Title: HADHB – Trifunctional enzyme subunit beta, mitochondrial in Bos taurus

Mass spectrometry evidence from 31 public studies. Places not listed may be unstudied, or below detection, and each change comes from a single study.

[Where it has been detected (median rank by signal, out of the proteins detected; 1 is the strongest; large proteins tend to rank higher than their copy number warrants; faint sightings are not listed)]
kidney	#79 of 5200 (1 study)
embryo	#51 of 1700 (1 study)
4-6 cell embryo	#68 of 1600 (1 study)
8-12 cell embryo	#77 of 1600 (1 study)
endometrial epithelial cells	#130 of 1700 (1 study)
arcuate nucleus	#220 of 4300 (1 study)
granulosa cells	#220 of 4100 (1 study)
anterior pituitary	#240 of 3800 (1 study)
sperm	#220 of 1700 (3 studies, 160 to 240)
blastocyst	#250 of 2200 (2 studies, 130 to 360)
rumen epithelium	#320 of 3000 (1 study)
oocytes	#160 of 700 (2 studies, 120 to 200)
liver	#190 of 720 (1 study)
myoblasts	#520 of 4800 (1 study)
longissimus thoracis muscle	#210 of 600 (1 study)
MDBK cells	#520 of 3100 (1 study)
MDBK cells (Bos taurus with Caprine alphaherpesvirus 1)	#560 of 3100 (1 study)
cumulus cells	#470 of 2100 (1 study)
skeletal muscle	#320 of 940 (1 study)
cerebral cortex	#380 of 1200 (1 study)
testis	#730 of 4400 (1 study)
peripheral blood lymphocytes	#490 of 1900 (1 study)
corpus luteum	#540 of 1700 (1 study)
soft palate epithelial cells (Bos taurus with Foot-and-mouth disease virus)	#820 of 2400 (1 study)
submandibular gland	#1200 of 3100 (1 study)
milk somatic cells	#1000 of 1500 (1 study)

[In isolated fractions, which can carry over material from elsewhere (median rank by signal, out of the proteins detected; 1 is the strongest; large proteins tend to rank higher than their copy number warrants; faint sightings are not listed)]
heart, mitochondria	#58 of 3500 (1 study)
liver, membranes	#64 of 1000 (1 study)
rod outer segments, membranes	#760 of 2900 (1 study)

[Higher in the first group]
estrous cycle day 8-12 vs day 5-7 — corpus luteum of German Fleckvieh dairy cows — 2-fold (n=8)
pregnancy month 1-2 vs estrous cycle day 8-12 — corpus luteum of German Fleckvieh dairy cows — 2-fold (n=8)
pregnancy month >7 vs month 1-2 — corpus luteum of German Fleckvieh dairy cows — 2-fold (n=8)

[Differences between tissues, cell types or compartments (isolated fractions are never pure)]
outer cortex region 1 vs outer cortex region 2 — insoluble fraction of lens cortex fiber cells from bovine lenses — 2.1-fold lower (n=4)